**Homo sapiens MAGEB18, Melanoma-associated antigen B18**

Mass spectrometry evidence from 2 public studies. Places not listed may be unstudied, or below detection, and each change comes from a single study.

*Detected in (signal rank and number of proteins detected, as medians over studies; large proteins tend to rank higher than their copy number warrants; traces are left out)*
- C-33 A cells	rank 410 of 1400 (1 study)
- testis	rank 1400 of 2000 (1 study)

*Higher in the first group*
- Sertoli cell only syndrome vs obstructive azoospermia with normal spermatogenesis — formalin-fixed paraffin-embedded testis biopsies from men with azoospermia — 2.8× (n=9)